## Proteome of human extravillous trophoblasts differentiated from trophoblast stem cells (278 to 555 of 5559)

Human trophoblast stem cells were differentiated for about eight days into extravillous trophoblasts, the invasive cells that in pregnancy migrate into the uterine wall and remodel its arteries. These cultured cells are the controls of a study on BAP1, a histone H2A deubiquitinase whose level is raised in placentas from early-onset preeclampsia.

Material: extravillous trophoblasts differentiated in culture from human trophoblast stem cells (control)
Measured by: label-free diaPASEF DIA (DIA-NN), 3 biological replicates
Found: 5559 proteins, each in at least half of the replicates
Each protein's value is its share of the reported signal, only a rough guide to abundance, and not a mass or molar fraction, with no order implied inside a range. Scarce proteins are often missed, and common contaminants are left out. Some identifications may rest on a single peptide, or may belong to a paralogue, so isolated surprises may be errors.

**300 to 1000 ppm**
AARS1, Alanine--tRNA ligase, cytoplasmic
ACTBL2, Beta-actin-like protein 2
ACTR2, Actin-related protein 2
ACTR3, Actin-related protein 3
ADH5, Alcohol dehydrogenase class-3
ADK, Adenosine kinase
ALDH2, Aldehyde dehydrogenase, mitochondrial
ALDH7A1, Alpha-aminoadipic semialdehyde dehydrogenase
ANP32A, Acidic leucine-rich nuclear phosphoprotein 32 family member A
ANP32B, Acidic leucine-rich nuclear phosphoprotein 32 family member B
AP2B1/AP1B1, AP-2 complex subunit beta
AP2M1, AP-2 complex subunit mu
AP2S1, AP-2 complex subunit sigma
APMAP, Adipocyte plasma membrane-associated protein
APRT, Adenine phosphoribosyltransferase
ARHGDIA, Rho GDP-dissociation inhibitor 1
ARID3A, AT-rich interactive domain-containing protein 3A
ARPC2, Actin-related protein 2/3 complex subunit 2
ARPC3, Actin-related protein 2/3 complex subunit 3
ARPC4, Actin-related protein 2/3 complex subunit 4
ARPC5, Actin-related protein 2/3 complex subunit 5
ATP2A2, Sarcoplasmic/endoplasmic reticulum calcium ATPase 2
ATP2B4, Plasma membrane calcium-transporting ATPase 4
ATP5F1C, ATP synthase F(1) complex subunit gamma, mitochondrial
ATP5F1E/ATP5F1EP2, ATP synthase F(1) complex subunit epsilon, mitochondrial
ATP5ME, ATP synthase F(0) complex subunit e, mitochondrial
ATP5MG, ATP synthase F(0) complex subunit g, mitochondrial
ATP5PB, ATP synthase peripheral stalk subunit b, mitochondrial
ATP5PD, ATP synthase peripheral stalk subunit d, mitochondrial
BAX, Apoptosis regulator BAX
CALD1, Caldesmon
CAPNS1, Calpain small subunit 1
CAPZA2/CAPZA1, F-actin-capping protein subunit alpha-2
CAPZB, F-actin-capping protein subunit beta
CBR1, Carbonyl reductase [NADPH] 1
CCT2, T-complex protein 1 subunit beta
CCT3, T-complex protein 1 subunit gamma
CCT4, T-complex protein 1 subunit delta
CCT5, T-complex protein 1 subunit epsilon
CCT6A/CCT6B, T-complex protein 1 subunit zeta
CCT7, T-complex protein 1 subunit eta
CD151, CD151 antigen
CD47, Leukocyte surface antigen CD47
CD63, CD63 antigen
CDC42, Cell division control protein 42 homolog
CDH5, Cadherin-5
CLIC3, Chloride intracellular channel protein 3
CLTA, Clathrin light chain A
CLTCL1/CLTC, Clathrin heavy chain 2
CMPK1, UMP-CMP kinase
COPA, Coatomer subunit alpha
COPB1, Coatomer subunit beta
COPB2, Coatomer subunit beta'
COPG1, Coatomer subunit gamma-1
CORO1B, Coronin-1B
COX5B, Cytochrome c oxidase subunit 5B, mitochondrial
COX6C, Cytochrome c oxidase subunit 6C
COX7A2, Cytochrome c oxidase subunit 7A2, mitochondrial
CSE1L, Exportin-2
CSTB, Cystatin-B
CTNNA2/CTNNA1, Catenin alpha-2
CTNNB1, Catenin beta-1
CTSD, Cathepsin D
CTTN, Src substrate cortactin
CYB5R1, NADH-cytochrome b5 reductase 1
CYC1, Cytochrome c1, heme protein, mitochondrial
CYCS, Cytochrome c
CYRIB/CYRIA, CYFIP-related Rac1 interactor B
DARS1, Aspartate--tRNA ligase, cytoplasmic
DDX39A/DDX39B, ATP-dependent RNA helicase DDX39A
DDX3X/DDX3Y/DDX4, ATP-dependent RNA helicase DDX3X
DDX5/DDX17, Probable ATP-dependent RNA helicase DDX5
DLST, Dihydrolipoyllysine-residue succinyltransferase component of 2-oxoglutarate dehydrogenase complex, mitochondrial
DYNC1H1, Cytoplasmic dynein 1 heavy chain 1
EBP, 3-beta-hydroxysteroid-Delta(8),Delta(7)-isomerase
EHD1, EH domain-containing protein 1
EIF2S3/EIF2S3B, Eukaryotic translation initiation factor 2 subunit 3
EIF3A, Eukaryotic translation initiation factor 3 subunit A
EIF3B, Eukaryotic translation initiation factor 3 subunit B
EIF3E, Eukaryotic translation initiation factor 3 subunit E
EIF4A3/EIF4A1/EIF4A2, Eukaryotic initiation factor 4A-III
EIF4G1, Eukaryotic translation initiation factor 4 gamma 1
EPPK1/PLEC, Epiplakin
EPRS1, Bifunctional glutamate/proline--tRNA ligase
ERP44, Endoplasmic reticulum resident protein 44
FAU, Ubiquitin-like FUBI-ribosomal protein eS30 fusion protein
FDX1, Adrenodoxin, mitochondrial
FH, Fumarate hydratase, mitochondrial
FKBP3, Peptidyl-prolyl cis-trans isomerase FKBP3
FKBP4, Peptidyl-prolyl cis-trans isomerase FKBP4
FLNC, Filamin-C
FOLR1, Folate receptor alpha
FUS/TAF15, RNA-binding protein FUS
G6PD, Glucose-6-phosphate 1-dehydrogenase
GALNT2, Polypeptide N-acetylgalactosaminyltransferase 2
GART, Trifunctional purine biosynthetic protein adenosine-3
GDI2, Rab GDP dissociation inhibitor beta
GLO1, Lactoylglutathione lyase
GLUD1/GLUD2, Glutamate dehydrogenase 1, mitochondrial
GM2A, Ganglioside GM2 activator
GSN, Gelsolin
GSTM3/GSTM2/GSTM5, Glutathione S-transferase Mu 3
GSTO1, Glutathione S-transferase omega-1
H1-0, Histone H1.0
HADHA, Trifunctional enzyme subunit alpha, mitochondrial
HADHB, Trifunctional enzyme subunit beta, mitochondrial
HEXB, Beta-hexosaminidase subunit beta
HINT1, Adenosine 5'-monophosphoramidase HINT1
HMGB1/HMGB1P1, High mobility group protein B1
HMGB3, High mobility group protein B3
HNRNPA2B1, Heterogeneous nuclear ribonucleoproteins A2/B1
HNRNPA3, Heterogeneous nuclear ribonucleoprotein A3
HNRNPC, Heterogeneous nuclear ribonucleoproteins C1/C2
HNRNPD, Heterogeneous nuclear ribonucleoprotein D0
HNRNPH1, Heterogeneous nuclear ribonucleoprotein H
HNRNPR/SYNCRIP, Heterogeneous nuclear ribonucleoprotein R
HSD11B2, 11-beta-hydroxysteroid dehydrogenase type 2
HSPA1L/HSPA2, Heat shock 70 kDa protein 1-like
HSPA4, Heat shock 70 kDa protein 4
HSPH1, Heat shock protein 105 kDa
HYOU1, Hypoxia up-regulated protein 1
IDH2, Isocitrate dehydrogenase [NADP], mitochondrial
IER5, Immediate early response gene 5 protein
ILF3, Interleukin enhancer-binding factor 3
IMPDH2, Inosine-5'-monophosphate dehydrogenase 2
ISG15, Ubiquitin-like protein ISG15
ITGA5, Integrin alpha-5
ITGA6, Integrin alpha-6
KARS1, Lysine--tRNA ligase
KHSRP, Far upstream element-binding protein 2
KPNB1, Importin subunit beta-1
LAMA1, Laminin subunit alpha-1
LIMA1, LIM domain and actin-binding protein 1
LIMD2/LIMA1, LIM domain-containing protein 2
LIN28B, Protein lin-28 homolog B
LMAN2, Vesicular integral-membrane protein VIP36
LRPPRC, Leucine-rich PPR motif-containing protein, mitochondrial
LRRC59, Leucine-rich repeat-containing protein 59
MANF, Mesencephalic astrocyte-derived neurotrophic factor
MMP14, Matrix metalloproteinase-14
MOGS, Mannosyl-oligosaccharide glucosidase
MSN, Moesin
MVP, Major vault protein
MYDGF, Myeloid-derived growth factor
MYH10/MYH11, Myosin-10
MYH7B/MYH3/MYH1/…, Myosin-7B
MYOF, Myoferlin
NAGK, N-acetyl-D-glucosamine kinase
NASP, Nuclear autoantigenic sperm protein
NLRP2, NACHT, LRR and PYD domains-containing protein 2
NLRP7/NLRP2, NACHT, LRR and PYD domains-containing protein 7
NONO, Non-POU domain-containing octamer-binding protein
NPEPPS, Puromycin-sensitive aminopeptidase
NQO1, NAD(P)H dehydrogenase [quinone] 1
NUP93, Nuclear pore complex protein Nup93
NUTF2, Nuclear transport factor 2
OTUB1, Ubiquitin thioesterase OTUB1
PA2G4, Proliferation-associated protein 2G4
PABPC1/PABPC3, Polyadenylate-binding protein 1
PAICS, Bifunctional phosphoribosylaminoimidazole carboxylase/phosphoribosylaminoimidazole succinocarboxamide synthetase
PCNA, Proliferating cell nuclear antigen
PDLIM1, PDZ and LIM domain protein 1
PFKM/PFKL/PFKP, ATP-dependent 6-phosphofructokinase, muscle type
PFKP, ATP-dependent 6-phosphofructokinase, platelet type
PGAM2/PGAM1, Phosphoglycerate mutase 2
PGD, 6-phosphogluconate dehydrogenase, decarboxylating
PGRMC2, Membrane-associated progesterone receptor component 2
PHGDH, D-3-phosphoglycerate dehydrogenase
PLD3, 5'-3' exonuclease PLD3
PLS3, Plastin-3
POLD1, DNA polymerase delta catalytic subunit
PPA1, Inorganic pyrophosphatase
PPA2, Inorganic pyrophosphatase 2, mitochondrial
PPP2R1A, Serine/threonine-protein phosphatase 2A 65 kDa regulatory subunit A alpha isoform
PRDX3, Thioredoxin-dependent peroxide reductase, mitochondrial
PRKDC, DNA-dependent protein kinase catalytic subunit
PSMA1, Proteasome subunit alpha type-1
PSMA4, Proteasome subunit alpha type-4
PSMA5, Proteasome subunit alpha type-5
PSMA6, Proteasome subunit alpha type-6
PSMB1, Proteasome subunit beta type-1
PSMB2, Proteasome subunit beta type-2
PSMB6, Proteasome subunit beta type-6
PSMB7, Proteasome subunit beta type-7
PSMC1, 26S proteasome regulatory subunit 4
PSMC2, 26S proteasome regulatory subunit 7
PSMD1, 26S proteasome non-ATPase regulatory subunit 1
PSMD8, 26S proteasome non-ATPase regulatory subunit 8
PTBP1, Polypyrimidine tract-binding protein 1
PTBP3/PTBP1, Polypyrimidine tract-binding protein 3
PTGES, Prostaglandin E synthase
PTGES3, Prostaglandin E synthase 3
QPRT, Nicotinate-nucleotide pyrophosphorylase [carboxylating]
RAB2A/RAB2B, Ras-related protein Rab-2A
RAB6A/RAB6B, Ras-related protein Rab-6A
RAC1, Ras-related C3 botulinum toxin substrate 1
RAC3/RAC1, Ras-related C3 botulinum toxin substrate 3
RAD23A/RAD23B, UV excision repair protein RAD23 homolog A
RALA/RALB, Ras-related protein Ral-A
RANBP1, Ran-specific GTPase-activating protein
RARS1, Arginine--tRNA ligase, cytoplasmic
RDX, Radixin
REEP5, Receptor expression-enhancing protein 5
RHOA, Transforming protein RhoA
RNH1, Ribonuclease inhibitor
RPL17, Large ribosomal subunit protein uL22
RPL18A, Large ribosomal subunit protein eL20
RPL21, Large ribosomal subunit protein eL21
RPL23, Large ribosomal subunit protein uL14
RPL24, Large ribosomal subunit protein eL24
RPL28, Large ribosomal subunit protein eL28
RPL32, Large ribosomal subunit protein eL32
RPL36, Large ribosomal subunit protein eL36
RPL36A/RPL36AL, Large ribosomal subunit protein eL42
RPL5, Large ribosomal subunit protein uL18
RPL9, Large ribosomal subunit protein uL6
RPLP2, Large ribosomal subunit protein P2
RPS10/RPS10P5, Small ribosomal subunit protein eS10
RPS17, Small ribosomal subunit protein eS17
RPS26/RPS26P11, Small ribosomal subunit protein eS26
RPS28, Small ribosomal subunit protein eS28
RPS29, Small ribosomal subunit protein uS14
RRBP1, Ribosome-binding protein 1
RTN4, Reticulon-4
SARS1, Serine--tRNA ligase, cytoplasmic
SEC11A, Signal peptidase complex catalytic subunit SEC11A
SEC22B, Vesicle-trafficking protein SEC22b
SEC31A, Protein transport protein Sec31A
SERPINB9, Serpin B9
SERPINH1, Serpin H1
SET, Protein SET
SFN, 14-3-3 protein sigma
SFXN1, Sideroflexin-1
SH3BGRL3, SH3 domain-binding glutamic acid-rich-like protein 3
SLC25A1, Tricarboxylate transport protein, mitochondrial
SLC25A12/SLC25A13, Electrogenic aspartate/glutamate antiporter SLC25A12, mitochondrial
SLC25A13, Electrogenic aspartate/glutamate antiporter SLC25A13, mitochondrial
SLC44A2, Choline transporter-like protein 2
SLIRP, SRA stem-loop-interacting RNA-binding protein, mitochondrial
SNRPB/SNRPN, Small nuclear ribonucleoprotein-associated proteins B and B'
SNRPD2, Small nuclear ribonucleoprotein Sm D2
SNX2, Sorting nexin-2
SPCS2, Signal peptidase complex subunit 2
SPCS3, Signal peptidase complex subunit 3
SRSF1, Serine/arginine-rich splicing factor 1
ST13/ST13P4/ST13P5, Hsc70-interacting protein
STMN1/STMN2, Stathmin
STS, Steryl-sulfatase
STT3A/STT3B, Dolichyl-diphosphooligosaccharide--protein glycosyltransferase subunit STT3A
SUB1, Activated RNA polymerase II transcriptional coactivator p15
SUMO3/SUMO2/SUMO4, Small ubiquitin-related modifier 3
TCP1, T-complex protein 1 subunit alpha
TFG, Protein TFG
TIMP3, Metalloproteinase inhibitor 3
TLN1, Talin-1
TMED10, Transmembrane emp24 domain-containing protein 10
TMED5, Transmembrane emp24 domain-containing protein 5
TPD52L2, Tumor protein D54
TPT1, Translationally-controlled tumor protein
TUBB6, Tubulin beta-6 chain
TUT4, Terminal uridylyltransferase 4
TXN, Thioredoxin
TXNDC5, Thioredoxin domain-containing protein 5
U2SURP, U2 snRNP-associated SURP motif-containing protein
UBA1, Ubiquitin-like modifier-activating enzyme 1
UBE2I, SUMO-conjugating enzyme UBC9
UBE2V1/UBE2V2, Ubiquitin-conjugating enzyme E2 variant 1
UQCRC1, Cytochrome b-c1 complex subunit 1, mitochondrial
UQCRFS1/UQCRFS1P1, Cytochrome b-c1 complex subunit Rieske, mitochondrial
VDAC1, Non-selective voltage-gated ion channel VDAC1
VDAC2, Non-selective voltage-gated ion channel VDAC2
VPS35, Vacuolar protein sorting-associated protein 35
WDR81, WD repeat-containing protein 81
XPO1, Exportin-1
XRCC5, X-ray repair cross-complementing protein 5
XRCC6, X-ray repair cross-complementing protein 6
YBX1, Y-box-binding protein 1
YWHAG, 14-3-3 protein gamma